## Homo sapiens APPL1 DCC-interacting protein 13-alpha (entries 1 to 265 of 797)

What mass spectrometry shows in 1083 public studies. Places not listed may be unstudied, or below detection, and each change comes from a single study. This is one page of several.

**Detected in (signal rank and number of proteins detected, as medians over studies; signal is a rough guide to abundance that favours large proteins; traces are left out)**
B cells  rank 540 of 4400 (2 studies, 420 to 660)
chronic lymphocytic leukemia cells  rank 520 of 3800 (3 studies, 360 to 860)
synovial membrane  rank 730 of 7000 (1 study)
CD34+ hematopoietic stem/progenitor cells  rank 890 of 7000 (1 study)
germinal vesicle oocytes  rank 860 of 6000 (1 study)
naive B cells  rank 670 of 3300 (2 studies, 650 to 700)
neutrophils  rank 660 of 3100 (4 studies, 520 to 1200)
OV81.2 cells  rank 1000 of 7200 (1 study)
articular chondrocytes  rank 1100 of 7200 (1 study)
cartilage chondrocytes  rank 710 of 3100 (1 study)
mammary xenograft tumor (Homo sapiens with Mus musculus)  rank 1200 of 8100 (1 study)
iPSC-derived retinal pigment epithelium  rank 1200 of 7600 (1 study)
2-cell embryo  rank 1100 of 6100 (1 study)
spleen  rank 790 of 3200 (1 study)
ME-1 cells  rank 1100 of 5800 (1 study)
QH cells  rank 860 of 3500 (1 study)
GSC456 glioblastoma stem cells  rank 1200 of 7000 (1 study)
thoracic aorta  rank 1200 of 6800 (1 study)
prefrontal cortex  rank 1100 of 5100 (2 studies, 920 to 1200)
NCI-H660 cells  rank 1400 of 9500 (1 study)
pleura  rank 1100 of 5500 (1 study)
pancreatic neuroendocrine neoplasm  rank 1300 of 7000 (1 study)
1321N1 cells  rank 1600 of 11000 (1 study)
renal proximal tubular epithelial cells  rank 1300 of 7500 (1 study)
THP-1 macrophages (Homo sapiens with Vaccinia virus)  rank 1300 of 7200 (1 study)
midbrain organoids  rank 1000 of 4400 (2 studies, 720 to 1300)
cerebellum  rank 940 of 3700 (5 studies, 480 to 1300)
blood neutrophils  rank 910 of 3500 (10 studies, middle half 780 to 1600)
renal proximal tubular epithelial cells (Homo sapiens with BK polyomavirus)  rank 1300 of 7500 (1 study)
iPSC-derived cardioids  rank 1100 of 4600 (1 study)
exocrine pancreas  rank 1200 of 5800 (2 studies, 1000 to 1300)
MFM223 and MDA-MB-231 cells  rank 1300 of 6900 (1 study)
glioblastoma tumor  rank 880 of 3100 (1 study)
VCaP cells  rank 1300 of 6300 (2 studies, 1200 to 1300)
kidney tubules  rank 1100 of 5000 (1 study)
low-density neutrophils  rank 920 of 3200 (1 study)
peripheral blood leukocytes  rank 1000 of 4100 (1 study)
LS180 cells  rank 1700 of 11000 (1 study)
aortic valve  rank 1000 of 3800 (1 study)
prostate cancer organoids  rank 1400 of 7100 (1 study)
Merkel cell carcinoma xenograft tumor (Homo sapiens with Mus musculus)  rank 1700 of 11000 (1 study)
SW480 and SW620 cells  rank 1000 of 3700 (1 study)
glomeruli  rank 1000 of 3800 (2 studies, 910 to 1200)
blastocyst  rank 1300 of 5800 (1 study)
placenta barrier model  rank 1400 of 7000 (1 study)
lymphoma cell lines  rank 1600 of 9100 (1 study)
skin tumor  rank 1400 of 6500 (1 study)
endometrium  rank 1100 of 4000 (1 study)
OVSAHO cells  rank 1200 of 5000 (1 study)
premotor cortex  rank 1100 of 3700 (1 study)
olfactory bulb  rank 960 of 3000 (2 studies, 920 to 1000)
pheochromocytoma cells  rank 1100 of 3600 (1 study)
hippocampal graft (Homo sapiens with Mus musculus)  rank 1500 of 7600 (1 study)
skin mast cells  rank 950 of 2900 (1 study)
cerebral cortex  rank 1300 of 5500 (5 studies, 590 to 1700)
RC-K8 cells  rank 1600 of 7800 (1 study)
temporal artery  rank 1100 of 4200 (1 study)
synovial fibroblasts  rank 1400 of 6000 (1 study)
bone marrow  rank 1100 of 3800 (2 studies, 440 to 1800)
cortical organoids  rank 1200 of 4900 (4 studies, 580 to 1500)
K029A cells  rank 1500 of 6600 (1 study)
NALM-6 cells  rank 1600 of 8100 (1 study)
HL-60 cells  rank 1300 of 5400 (5 studies, 840 to 2200)
HEK293T cells (Homo sapiens with Severe acute respiratory syndrome coronavirus 2)  rank 1300 of 5200 (1 study)
adipose tissue mast cells  rank 980 of 3000 (1 study)
brain  rank 1200 of 4500 (4 studies, 740 to 1500)
peripheral blood mononuclear cells  rank 1400 of 5900 (5 studies, 560 to 2000)
MOLT-4 cells  rank 1400 of 5600 (2 studies, 1000 to 1700)
anterior lens capsule  rank 1300 of 5500 (1 study)
femoral artery  rank 1100 of 3600 (1 study)
skin organoid epidermis  rank 1500 of 7100 (1 study)
iPSC-derived microglia  rank 1300 of 4800 (4 studies, 890 to 2100)
organotypic epidermis  rank 1500 of 6700 (1 study)
kidney cortex  rank 1300 of 4600 (2 studies, 970 to 1500)
leukemic stem/progenitor cells  rank 1600 of 7800 (1 study)
RCC4 cells  rank 1500 of 6300 (1 study)
glomerulus  rank 800 of 1800 (4 studies, 490 to 1600)
LGG275 astrocytoma cells  rank 1400 of 5300 (1 study)
entorhinal cortex  rank 1300 of 4800 (1 study)
GAMG cells  rank 1600 of 7000 (2 studies)
KARPAS-45 cells  rank 1100 of 3400 (1 study)
right atrium  rank 1400 of 5200 (2 studies, 1100 to 1600)
aortic endothelial cells  rank 1800 of 8600 (1 study)
Huh7 xenograft tumor (Homo sapiens with Mus musculus)  rank 1300 of 4400 (1 study)
intestinal epithelial cell monolayers  rank 1400 of 5500 (1 study)
perirhinal cortex  rank 1400 of 4900 (1 study)
pancreatic islets  rank 1300 of 4700 (3 studies, 1100 to 1600)
SK-OV-3 cells  rank 1300 of 4400 (4 studies, 1200 to 1600)
epidermis  rank 960 of 2400 (2 studies, 770 to 1200)
left atrial appendage  rank 910 of 2200 (1 study)
EOL-1 cells  rank 1500 of 5900 (1 study)
mobilized peripheral blood CD34+ cells  rank 1800 of 8300 (1 study)
kidney  rank 1300 of 4200 (4 studies, 1100 to 2300)
SW480 cells  rank 1600 of 6900 (7 studies, 1500 to 2100)
pancreatic tumor  rank 1400 of 5100 (4 studies, 1200 to 1800)
LM2 cells  rank 1700 of 7400 (1 study)
high-grade glioma  rank 1200 of 3500 (2 studies, 420 to 1900)
ovarian tumor  rank 1700 of 7300 (3 studies, 1500 to 2100)
KBM-7 cells  rank 1700 of 7500 (1 study)
left ventricle myocardium  rank 1000 of 2700 (2 studies, 840 to 1200)
endothelial cells  rank 1300 of 4300 (1 study)
heart left ventricle  rank 1300 of 4300 (4 studies, 850 to 2000)
lung tumor  rank 1400 of 4700 (5 studies, 940 to 2100)
esophagus  rank 1300 of 4600 (4 studies, 950 to 2100)
HSB-2 cells  rank 1100 of 3300 (1 study)
LOUCY cells  rank 1200 of 3600 (1 study)
right ventricle myocardium  rank 1000 of 2600 (1 study)
platelets  rank 1100 of 3300 (6 studies, 870 to 1600)
pancreatic stellate cells  rank 1300 of 4200 (1 study)
Jurkat cells  rank 1600 of 6500 (15 studies, middle half 1400 to 2000)
RPTEC/TERT1 cells  rank 1200 of 3300 (2 studies, 1100 to 1200)
monocyte-derived dendritic cells  rank 930 of 2100 (1 study)
liver endothelial cells  rank 1900 of 8400 (1 study)
hippocampus  rank 1300 of 4100 (4 studies, 860 to 1800)
medulloblastoma  rank 1800 of 7700 (2 studies, 1200 to 2300)
left atrium  rank 1500 of 5300 (1 study)
BT-549 cells  rank 1700 of 7000 (3 studies, 1300 to 1800)
cardiac endothelial cells  rank 1900 of 8400 (1 study)
RS4;11 cells  rank 1600 of 5800 (1 study)
brain endothelial cells  rank 1900 of 8500 (1 study)
SW1463 cells  rank 1900 of 8600 (1 study)
luminal progenitor cells  rank 1600 of 5800 (1 study)
substantia nigra  rank 1500 of 5000 (2 studies, 1300 to 1600)
CHME3 cells  rank 1300 of 3800 (1 study)
brainstem  rank 1300 of 4000 (1 study)
temporal cortex  rank 1400 of 4800 (2 studies, 1400 to 1500)
mesenchymal stem cells  rank 1700 of 6900 (2 studies, 1400 to 2100)
PL-21 cells  rank 1600 of 5700 (1 study)
fibroblasts (Homo sapiens with Murine respirovirus)  rank 1800 of 7300 (1 study)
heart  rank 1400 of 4200 (3 studies, 1100 to 1500)
tumor  rank 1600 of 6200 (1 study)
memory T cells  rank 1600 of 5500 (1 study)
lentoid bodies  rank 2000 of 8700 (1 study)
MOLM-13 cells  rank 1500 of 4800 (4 studies, 860 to 2400)
bone marrow plasma cells  rank 1500 of 4900 (2 studies)
Kasumi-1 cells  rank 1400 of 4500 (3 studies, 1100 to 1900)
glioma stem cells  rank 1800 of 7000 (3 studies, 1700 to 2500)
blood outgrowth endothelial cells  rank 1900 of 8300 (1 study)
macrophages  rank 1300 of 3900 (1 study)
tonsil  rank 1500 of 5000 (1 study)
CA1 region of hippocampus  rank 1500 of 5300 (1 study)
kidney tubulointerstitium  rank 1800 of 6800 (1 study)
lung  rank 1400 of 4000 (8 studies, middle half 1000 to 1600)
LX-2 cells  rank 1800 of 7300 (2 studies, 1600 to 2100)
SK-MEL-28 cells  rank 2200 of 11000 (1 study)
bronchial epithelial cells  rank 1600 of 5500 (1 study)
lung endothelial cells  rank 2000 of 8500 (1 study)
pancreas  rank 1300 of 3600 (6 studies, 990 to 2100)
naive T cells  rank 1600 of 5400 (1 study)
urothelial cells (Homo sapiens with BK polyomavirus)  rank 1900 of 7500 (1 study)
hepatocyte-like cells  rank 1200 of 3300 (1 study)
left ventricle  rank 1500 of 5000 (5 studies, 1400 to 2200)
SNU-387 cells  rank 1700 of 6300 (2 studies, 760 to 2700)
neuroepithelial stem cells  rank 1200 of 3200 (1 study)
dentate gyrus  rank 1500 of 4900 (1 study)
mesangial cells  rank 1800 of 6800 (1 study)
cervical squamous cell carcinoma cells  rank 1700 of 6300 (1 study)
skin  rank 1300 of 3600 (8 studies, middle half 1200 to 1800)
SNU-C5 cells (Homo sapiens with Escherichia coli)  rank 2100 of 9100 (1 study)
occipital artery  rank 1400 of 4200 (1 study)
pancreatic stroma  rank 1600 of 5300 (1 study)
breast  rank 1400 of 4200 (4 studies, 990 to 2000)
hTERT RPE-1 cells  rank 1900 of 7100 (3 studies, 1600 to 2500)
22Rv1 cells  rank 1600 of 5600 (6 studies, 1100 to 2300)
MM.1S cells  rank 1700 of 5600 (8 studies, middle half 1200 to 1700)
microglia  rank 1900 of 7200 (1 study)
colorectal cancer organoids  rank 1700 of 6200 (3 studies, 1200 to 3100)
differentiated neural progenitor cells  rank 1700 of 5900 (1 study)
motor cortex  rank 1200 of 3000 (1 study)
PEO1 cells  rank 1800 of 6300 (1 study)
osteoblasts  rank 1900 of 7100 (1 study)
colon goblet cells  rank 1800 of 6800 (1 study)
LNCaP AI cells  rank 1800 of 6700 (1 study)
seminal vesicle  rank 950 of 1800 (1 study)
urinary bladder  rank 1500 of 4600 (1 study)
KM12C cells  rank 1800 of 6800 (1 study)
OPM-2 cells  rank 2000 of 8100 (1 study)
U251 cells  rank 1600 of 5400 (3 studies, 1300 to 1900)
urine  rank 1100 of 2300 (1 study)
naive pluripotent stem cells  rank 1500 of 4300 (1 study)
KM12SM cells  rank 1800 of 6700 (1 study)
colon mucosa  rank 1400 of 3700 (4 studies, 1300 to 1500)
SEM cells  rank 2000 of 8100 (1 study)
testis  rank 1700 of 5700 (1 study)
AML blasts  rank 1600 of 5000 (1 study)
frontal cortex  rank 1400 of 3700 (5 studies, 890 to 1600)
bronchial epithelial cells (Homo sapiens with Severe acute respiratory syndrome-related coronavirus)  rank 1700 of 5400 (1 study)
mammary epithelial and breast cancer cell lines  rank 1500 of 4300 (1 study)
SW620 cells  rank 1800 of 6500 (5 studies, 510 to 3500)
urothelial cells  rank 2000 of 7500 (1 study)
mitral valve  rank 1200 of 3000 (1 study)
B-ALL cells  rank 970 of 1800 (1 study)
bone marrow leukemic blasts  rank 1100 of 2200 (1 study)
SUP-T1 cells  rank 1300 of 3100 (1 study)
Ewing sarcoma xenograft tumors (Homo sapiens with Mus musculus)  rank 1700 of 5600 (1 study)
143B cells  rank 1500 of 4500 (1 study)
kidney tubular epithelial cells  rank 2200 of 9200 (1 study)
melanoma  rank 2000 of 7300 (3 studies, 1600 to 2500)
HUVEC-CS cells  rank 1800 of 5900 (1 study)
patient-derived glioblastoma cells  rank 1500 of 4100 (1 study)
skeletal muscle myotubes  rank 1300 of 3400 (2 studies, 820 to 1900)
MelJuSo cells  rank 1900 of 6700 (1 study)
SH-SY5Y cells  rank 2000 of 7300 (14 studies, middle half 1700 to 2700)
P12-ICHIKAWA cells  rank 1300 of 3300 (1 study)
hESC-derived organoids  rank 1900 of 7200 (1 study)
kidney endothelial cells  rank 2100 of 8500 (1 study)
KG-1a cells  rank 1800 of 6000 (1 study)
enteroids  rank 1800 of 6300 (1 study)
SKOV3-IP1 cells  rank 1800 of 6300 (1 study)
adrenal gland  rank 1800 of 6300 (3 studies, 1700 to 2000)
jejunal enteroids  rank 1900 of 6700 (1 study)
SKM-1 cells  rank 1800 of 6000 (1 study)
telencephalic organoids  rank 1800 of 5900 (1 study)
OVCAR-3 cells  rank 2200 of 8700 (2 studies, 2100 to 2300)
THP-1 cells  rank 1600 of 4800 (17 studies, middle half 1400 to 2100)
limbal epithelial stem cells  rank 1500 of 4100 (1 study)
foreskin fibroblasts  rank 1700 of 5100 (2 studies, 1600 to 1700)
A375R cells  rank 1800 of 5600 (1 study)
NCI-H1568 cells  rank 2000 of 7200 (1 study)
MOLT-16 cells  rank 1400 of 3400 (1 study)
OE33 cells  rank 1600 of 4600 (2 studies, 660 to 2500)
liver spheroids  rank 1800 of 5900 (1 study)
ALL-SIL cells  rank 1400 of 3300 (1 study)
blood platelets  rank 1400 of 3700 (2 studies, 1200 to 1700)
monocyte-derived mature dendritic cells (Homo sapiens with Human alphaherpesvirus 1)  rank 1500 of 3900 (1 study)
OV231 cells  rank 2000 of 7200 (1 study)
monocyte-derived mature dendritic cells (Homo sapiens with Human alphaherpesvirus 2)  rank 1500 of 3900 (1 study)
bronchial epithelial cells (Homo sapiens with Severe acute respiratory syndrome coronavirus 2)  rank 1700 of 5400 (1 study)
H9 embryonic stem cells  rank 1600 of 4600 (1 study)
monocyte-derived macrophages  rank 1800 of 5700 (7 studies, 1100 to 4100)
mature monocyte-derived dendritic cells (Homo sapiens with human herpesvirus 1)  rank 1500 of 3800 (1 study)
ARPE-19 cells  rank 1900 of 6600 (2 studies, 1900 to 2000)
giant cell tumor of bone cells  rank 2000 of 7000 (1 study)
peripheral blood leukemia cells  rank 1800 of 5600 (3 studies, 1500 to 1900)
bronchoalveolar lavage fluid  rank 1600 of 4600 (1 study)
NIH:OVCAR-3 cells  rank 1700 of 4900 (1 study)
retinal pigment epithelium  rank 2000 of 7100 (1 study)
parietal cortex  rank 1500 of 3700 (1 study)
dermis  rank 1200 of 2500 (2 studies, 1000 to 1400)
monocytes  rank 1300 of 2900 (4 studies, 760 to 1900)
mature monocyte-derived dendritic cells  rank 1500 of 3800 (1 study)
T47D cells  rank 1700 of 4800 (5 studies, 1300 to 2400)
amygdala  rank 1000 of 1700 (1 study)
glioblastoma cells  rank 2000 of 6800 (4 studies, 580 to 3500)
CD4+CCR6+ T cells  rank 1700 of 5000 (1 study)
monocyte-derived mature dendritic cells  rank 1500 of 3900 (1 study)
SNU-C5 cells  rank 2200 of 8000 (1 study)
KG-1 cells  rank 1900 of 6000 (1 study)
mature monocyte-derived dendritic cells (Homo sapiens with human herpesvirus 2)  rank 1500 of 3800 (1 study)
MNT-1 cells  rank 1900 of 5800 (2 studies, 1700 to 2100)
gingival crevicular fluid (Homo sapiens with microbial community)  rank 1200 of 2500 (1 study)
lung microvascular endothelial cells  rank 1700 of 4600 (1 study)
HCA2 fibroblasts  rank 1100 of 2000 (1 study)
Hs 578T cells  rank 1800 of 5500 (1 study)
sputum  rank 1300 of 2600 (1 study)
bone marrow mesenchymal stem cells  rank 1800 of 5500 (2 studies, 1800 to 1900)
myocardium  rank 1300 of 2800 (1 study)
PEER cells  rank 1400 of 3400 (1 study)
KMS-34 cells  rank 1700 of 4700 (1 study)
carotid artery  rank 1200 of 2200 (1 study)
epithelium overlying fibroblastic foci  rank 1200 of 2500 (1 study)
U1 cells (Homo sapiens with Human immunodeficiency virus 1)  rank 2000 of 6400 (1 study)
peripheral blood AML blasts  rank 1900 of 5500 (1 study)
osteosarcoma cells  rank 2100 of 7100 (1 study)
THP-1 cells (Homo sapiens with Semliki Forest virus)  rank 1800 of 4900 (1 study)